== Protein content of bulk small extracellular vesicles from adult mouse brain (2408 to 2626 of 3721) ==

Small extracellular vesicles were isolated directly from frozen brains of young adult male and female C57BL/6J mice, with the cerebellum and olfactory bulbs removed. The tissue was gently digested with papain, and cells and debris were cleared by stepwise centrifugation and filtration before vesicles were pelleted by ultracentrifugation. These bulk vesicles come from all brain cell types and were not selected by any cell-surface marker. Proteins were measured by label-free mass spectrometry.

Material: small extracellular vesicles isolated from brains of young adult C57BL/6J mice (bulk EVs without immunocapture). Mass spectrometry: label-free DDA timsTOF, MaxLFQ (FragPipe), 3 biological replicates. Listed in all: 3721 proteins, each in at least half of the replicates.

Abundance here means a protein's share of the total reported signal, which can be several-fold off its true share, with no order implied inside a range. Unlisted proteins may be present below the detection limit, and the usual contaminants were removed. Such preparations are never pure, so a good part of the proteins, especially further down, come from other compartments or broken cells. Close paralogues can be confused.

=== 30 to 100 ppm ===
symbol	description	known location
Abca1	Phospholipid-transporting ATPase ABCA1	cell membrane and endosome
Abhd6	Monoacylglycerol lipase ABHD6	late endosome membrane and lysosome
Abi3	ABI gene family member 3	cytoplasm
Acaca	Acetyl-CoA carboxylase 1	cytoplasm and cytosol
Acot11	Acyl-coenzyme A thioesterase 11	mitochondrion and cytoplasm
Acox3	Peroxisomal acyl-coenzyme A oxidase 3	peroxisome
Acss2	Acetyl-coenzyme A synthetase, cytoplasmic	cytoplasm and cytosol
Adcy3	Adenylate cyclase type 3	cell membrane and cell projection
Adcy6	Adenylate cyclase type 6	cell membrane and cell projection
Adss1	Adenylosuccinate synthetase isozyme 1	cytoplasm and membrane
Ago1	Protein argonaute-1	cytoplasm and p-body
Agps	Alkyldihydroxyacetonephosphate synthase, peroxisomal	peroxisome
Aimp2	Aminoacyl tRNA synthase complex-interacting multifunctional protein 2	cytoplasm and cytosol
Alad	Delta-aminolevulinic acid dehydratase	cytoplasm and cytosol
Als2	Alsin	
Anp32a	Acidic leucine-rich nuclear phosphoprotein 32 family member A	nucleus and cytoplasm
Armh3	Armadillo-like helical domain-containing protein 3	Golgi and cytoplasm
Asl	Argininosuccinate lyase	
Aspa	Aspartoacylase	cytoplasm and nucleus
Atl2	Atlastin-2	endoplasmic reticulum
Atp2c1	Calcium-transporting ATPase type 2C member 1	Golgi
Atp5f1d	ATP synthase F(1) complex subunit delta, mitochondrial	mitochondrion
Atp5f1e	ATP synthase F(1) complex subunit epsilon, mitochondrial	mitochondrion
B4galnt1	Beta-1,4 N-acetylgalactosaminyltransferase 1	Golgi
Bag6	Large proline-rich protein BAG6	cytoplasm and cytosol
Bmpr2	Bone morphogenetic protein receptor type-2	cell membrane
Bop1	Ribosome biogenesis protein BOP1	nucleus and nucleolus
Braf	Serine/threonine-protein kinase B-raf	nucleus and cytoplasm
Brox	BRO1 domain-containing protein BROX	nucleus
Cacna1a	Voltage-dependent P/Q-type calcium channel subunit alpha-1A	cell membrane
Cacna1c	Voltage-dependent L-type calcium channel subunit alpha-1C	cell membrane and sarcolemma
Cacna1e	Voltage-dependent R-type calcium channel subunit alpha-1E	membrane
Cacng4	Voltage-dependent calcium channel gamma-4 subunit	cell membrane
Cacybp	Calcyclin-binding protein	nucleus and cytoplasm
Camk1	Calcium/calmodulin-dependent protein kinase type 1	cytoplasm and nucleus
Capn7	Calpain-7	nucleus
Carmil1	F-actin-uncapping protein LRRC16A	cytoplasm and cytoskeleton
Ccdc127	Coiled-coil domain-containing protein 127	
Cd36	Platelet glycoprotein 4	cell membrane and apical cell membrane
Cdk14	Cyclin-dependent kinase 14	cell membrane and cytoplasm
Cdk17	Cyclin-dependent kinase 17	
Clcn5	H(+)/Cl(-) exchange transporter 5	Golgi and endosome membrane
Cmip	C-Maf-inducing protein	nucleus and cytoplasm
Cnn3	Calponin-3	
Cntn2	Contactin-2	cell membrane
Csnk1d	Casein kinase I isoform delta	cytoplasm and nucleus
Ctdsp1	Carboxy-terminal domain RNA polymerase II polypeptide A small phosphatase 1	nucleus
Cyb5a	Cytochrome b5	endoplasmic reticulum and microsome membrane
Cyb5d2	Neuferricin	secreted
Daglb	Diacylglycerol lipase-beta	cell membrane
Ddx19a	ATP-dependent RNA helicase DDX19A	cytoplasm and nucleus
Dgkb	Diacylglycerol kinase beta	postsynaptic cell membrane and cell membrane
Dgkh	Diacylglycerol kinase eta	cytoplasm and cell membrane
Diras1	GTP-binding protein Di-Ras1	cell membrane
Dock10	Dedicator of cytokinesis protein 10	nucleus and cytoplasm
Dock4	Dedicator of cytokinesis protein 4	cell membrane and cytoplasm
Dpagt1	UDP-N-acetylglucosamine--dolichyl-phosphate N-acetylglucosaminephosphotransferase	endoplasmic reticulum
Ednrb	Endothelin receptor type B	cell membrane
Eftud2	116 kDa U5 small nuclear ribonucleoprotein component	nucleus
Eif2b1	Translation initiation factor eIF2B subunit alpha	cytoplasm and cytosol
Eif2s1	Eukaryotic translation initiation factor 2 subunit 1	cytoplasm and stress granule
Eif2s3x	Eukaryotic translation initiation factor 2 subunit 3, X-linked	cytoplasm and cytosol
Eif3k	Eukaryotic translation initiation factor 3 subunit K	nucleus and cytoplasm
Eif3m	Eukaryotic translation initiation factor 3 subunit M	cytoplasm
Elmo1	Engulfment and cell motility protein 1	cytoplasm and cell membrane
Endou	Uridylate-specific endoribonuclease	secreted
Enpep	Glutamyl aminopeptidase	cell membrane
Entpd3	Ectonucleoside triphosphate diphosphohydrolase 3	cell membrane
Epha6	Ephrin type-A receptor 6	membrane
Erbin	Erbin	cell junction and hemidesmosome
Erlec1	Endoplasmic reticulum lectin 1	endoplasmic reticulum
Erlin1	Erlin-1	endoplasmic reticulum
Etf1	Eukaryotic peptide chain release factor subunit 1	cytoplasm
Exoc1	Exocyst complex component 1	midbody and midbody ring
Exoc6b	Exocyst complex component 6B	
Exoc8	Exocyst complex component 8	cytoplasm and perinuclear region
Fbxl20	F-box/LRR-repeat protein 20	cytoplasm
Fbxo10	F-box only protein 10	cytoplasm
Fcgr1	High affinity immunoglobulin gamma Fc receptor I	cell membrane
Fundc2	FUN14 domain-containing protein 2	mitochondrion and nucleus
Galc	Galactocerebrosidase	lysosome
Gbe1	1,4-alpha-glucan-branching enzyme	
Gca	Grancalcin	cytoplasm and cytoplasmic granule membrane
Gdap1l1	Ganglioside-induced differentiation-associated protein 1-like 1	
Get4	Golgi to ER traffic protein 4 homolog	cytoplasm and cytosol
Gga3	ADP-ribosylation factor-binding protein GGA3	Golgi and endosome membrane
Ggct	Gamma-glutamylcyclotransferase	
Ggt5	Glutathione hydrolase 5 proenzyme	membrane
Gorasp2	Golgi reassembly-stacking protein 2	Golgi and endoplasmic reticulum
Gpc4	Glypican-4	cell membrane and secreted
Gpc5	Glypican-5	cell membrane and secreted
Gpr89	Golgi pH regulator	Golgi
Grin2a	Glutamate receptor ionotropic, NMDA 2A	cell projection and dendritic spine
Gstm7	Glutathione S-transferase Mu 7	cytoplasm
Hhatl	Protein-cysteine N-palmitoyltransferase HHAT-like protein	endoplasmic reticulum
Hspe1	10 kDa heat shock protein, mitochondrial	mitochondrion
Idh2	Isocitrate dehydrogenase [NADP], mitochondrial	mitochondrion
Idi1	Isopentenyl-diphosphate Delta-isomerase 1	peroxisome
Inf2	Inverted formin-2	cytoplasm and perinuclear region
Itga5	Integrin alpha-5	cell membrane and cell junction
Itgb3	Integrin beta-3	cell membrane and cell projection
Jagn1	Protein jagunal homolog 1	endoplasmic reticulum
Kcnb1	Potassium voltage-gated channel subfamily B member 1	cell membrane and perikaryon
Kcnd3	A-type voltage-gated potassium channel KCND3	cell membrane and sarcolemma
Kcnj13	Inward rectifier potassium channel 13	membrane and cell membrane
Kifap3	Kinesin-associated protein 3	
Lgi2	Leucine-rich repeat LGI family member 2	secreted
Lifr	Leukemia inhibitory factor receptor	cell membrane and secreted
Lin7b	Protein lin-7 homolog B	cell membrane and basolateral cell membrane
Lrrc75a	Leucine-rich repeat-containing protein 75A	
Lrrn1	Leucine-rich repeat neuronal protein 1	membrane
Lta4h	Leukotriene A-4 hydrolase	cytoplasm
Mcam	Cell surface glycoprotein MUC18	membrane
Mcat	Malonyl-CoA-acyl carrier protein transacylase, mitochondrial	mitochondrion
Mctp1	Multiple C2 and transmembrane domain-containing protein 1	cytoplasmic vesicle and secretory vesicle
Megf8	Multiple epidermal growth factor-like domains protein 8	membrane
Mia3	Transport and Golgi organization protein 1 homolog	endoplasmic reticulum
Mob4	MOB-like protein phocein	cytoplasm and perinuclear region
Mrc2	C-type mannose receptor 2	membrane
Mrpl38	Large ribosomal subunit protein mL38	mitochondrion
Mrpl47	Large ribosomal subunit protein uL29m	mitochondrion
Mtarc2	Mitochondrial amidoxime reducing component 2	mitochondrion and peroxisome
Mtor	Serine/threonine-protein kinase mTOR	lysosome and endoplasmic reticulum
Mycbp2	E3 ubiquitin-protein ligase MYCBP2	nucleus and cell projection
Myorg	Myogenesis-regulating glycosidase	nucleus and endoplasmic reticulum
Nedd4l	E3 ubiquitin-protein ligase NEDD4-like	cytoplasm and Golgi
Neo1	Neogenin	cell membrane
Nit1	Deaminated glutathione amidase	mitochondrion and cytoplasm
Noct	Nocturnin	cytoplasm and nucleus
Nop56	Nucleolar protein 56	nucleus and nucleolus
Nsg1	Neuronal vesicle trafficking-associated protein 1	membrane and Golgi
Nt5c	5'(3')-deoxyribonucleotidase, cytosolic type	cytoplasm
Nudt16	U8 snoRNA-decapping enzyme	nucleus and nucleolus
Oplah	5-oxoprolinase	cytoplasm and cytosol
P2rx4	P2X purinoceptor 4	cell membrane and lysosome
Pak3	Serine/threonine-protein kinase PAK 3	cytoplasm
Pcyt2	Ethanolamine-phosphate cytidylyltransferase	
Pdia4	Protein disulfide-isomerase A4	endoplasmic reticulum and melanosome
Pdyn	Proenkephalin-B	secreted
Pi4k2a	Phosphatidylinositol 4-kinase type 2-alpha	Golgi and membrane raft
Pin1	Peptidyl-prolyl cis-trans isomerase NIMA-interacting 1	nucleus and cytoplasm
Plpp1	Phospholipid phosphatase 1	cell membrane and apical cell membrane
Plscr1	Phospholipid scramblase 1	cell membrane and nucleus
Podxl	Podocalyxin	apical cell membrane and cell projection
Pofut1	GDP-fucose protein O-fucosyltransferase 1	endoplasmic reticulum
Prex1	Phosphatidylinositol 3,4,5-trisphosphate-dependent Rac exchanger 1 protein	cytoplasm and cytosol
Psenen	Gamma-secretase subunit PEN-2	endoplasmic reticulum and Golgi
Psmd5	26S proteasome non-ATPase regulatory subunit 5	
Psph	Phosphoserine phosphatase	cytoplasm and cytosol
Ptp4a1	Protein tyrosine phosphatase type IVA 1	cell membrane and early endosome
Puf60	Poly(U)-binding-splicing factor PUF60	nucleus
Pycr3	Pyrroline-5-carboxylate reductase 3	cytoplasm
Rab22a	Ras-related protein Rab-22A	endosome membrane and cell membrane
Rab2b	Ras-related protein Rab-2B	cell membrane and endoplasmic reticulum
Rabgap1	Rab GTPase-activating protein 1	cytoplasm and cytosol
Ranbp6	Ran-binding protein 6	cytoplasm and nucleus
Rap2c	Ras-related protein Rap-2c	cytoplasm and recycling endosome membrane
Rasgrf1	Ras-specific guanine nucleotide-releasing factor 1	
Rdh11	Retinol dehydrogenase 11	endoplasmic reticulum
Rgs10	Regulator of G-protein signaling 10	cytoplasm and cytosol
Rgs14	Regulator of G-protein signaling 14	nucleus and pml body
Rpp30	Ribonuclease P protein subunit p30	nucleus and nucleolus
Rps21	Small ribosomal subunit protein eS21	cytoplasm and cytosol
S100a16	Protein S100-A16	nucleus and nucleolus
Sarm1	NAD(+) hydrolase SARM1	cytoplasm and cell projection
Sec13	Protein SEC13 homolog	cytoplasmic vesicle and copii-coated vesicle membrane
Setd3	Actin-histidine N-methyltransferase	cytoplasm and nucleus
Sgta	Small glutamine-rich tetratricopeptide repeat-containing protein alpha	cytoplasm and nucleus
Sik3	Serine/threonine-protein kinase SIK3	cytoplasm
Slc13a5	Na(+)/citrate cotransporter	cell membrane
Slc27a1	Long-chain fatty acid transport protein 1	cell membrane and mitochondrion
Slc29a1	Equilibrative nucleoside transporter 1	basolateral cell membrane and apical cell membrane
Slc35e1	Solute carrier family 35 member E1	membrane
Slc39a6	Zinc transporter ZIP6	cell membrane and cell projection
Slc41a1	Solute carrier family 41 member 1	cell membrane and basolateral cell membrane
Slc4a3	Anion exchange protein 3	cell membrane
Slc5a6	Sodium-dependent multivitamin transporter	cell membrane and apical cell membrane
Sms	Spermine synthase	
Snap29	Synaptosomal-associated protein 29	cytoplasm and Golgi
Snx3	Sorting nexin-3	early endosome and cytoplasmic vesicle
Snx4	Sorting nexin-4	early endosome and early endosome membrane
Spon1	Spondin-1	secreted and extracellular space
Steap3	Metalloreductase STEAP3	endosome membrane
Strip1	Striatin-interacting protein 1	cytoplasm
Stx5	Syntaxin-5	endoplasmic reticulum and Golgi
Sucla2	Succinate--CoA ligase [ADP-forming] subunit beta, mitochondrial	mitochondrion
Syn3	Synapsin-3	cytoplasmic vesicle and secretory vesicle
Syt17	Synaptotagmin-17	membrane
Tex264	Testis-expressed protein 264 homolog	endoplasmic reticulum and cytoplasmic vesicle
Thumpd1	THUMP domain-containing protein 1	
Tiprl	TIP41-like protein	cytoplasm
Tlcd1	TLC domain-containing protein 1	cell membrane
Tmeff1	Tomoregulin-1	cell membrane
Tmem132a	Transmembrane protein 132A	Golgi and endoplasmic reticulum
Tmem260	Protein O-mannosyl-transferase TMEM260	endoplasmic reticulum
Tmem50a	Transmembrane protein 50A	membrane
Tmem62	Transmembrane protein 62	membrane
Tnfrsf21	Tumor necrosis factor receptor superfamily member 21	cell membrane
Top2b	DNA topoisomerase 2-beta	nucleus and nucleolus
Tor1b	Torsin-1B	endoplasmic reticulum and nucleus
Tpd52l2	Tumor protein D54	
Trmt6	tRNA (adenine(58)-N(1))-methyltransferase non-catalytic subunit TRM6	nucleus
Tsc2	Tuberin	lysosome and cytoplasm
Ube2k	Ubiquitin-conjugating enzyme E2 K	cytoplasm
Ube2v1	Ubiquitin-conjugating enzyme E2 variant 1	nucleus
Ube3a	Ubiquitin-protein ligase E3A	cytoplasm and nucleus
Ube3c	Ubiquitin-protein ligase E3C	
Ubl3	Ubiquitin-like protein 3	cell membrane
Vac14	Protein VAC14 homolog	endosome membrane and microsome membrane
Vcam1	Vascular cell adhesion protein 1	cell membrane and secreted
Vps35l	VPS35 endosomal protein-sorting factor-like	membrane and endosome
Vps37b	Vacuolar protein sorting-associated protein 37B	late endosome membrane
Wasf1	Actin-binding protein WASF1	cytoplasm and cytoskeleton
Wnk1	Serine/threonine-protein kinase WNK1	cytoplasm and nucleus
Xylt1	Xylosyltransferase 1	Golgi
Yif1b	Protein YIF1B	endoplasmic reticulum and Golgi
Yipf1	Protein YIPF1	Golgi and late endosome membrane
Zdhhc5	Palmitoyltransferase ZDHHC5	cell membrane
Zyg11b	Protein zyg-11 homolog B	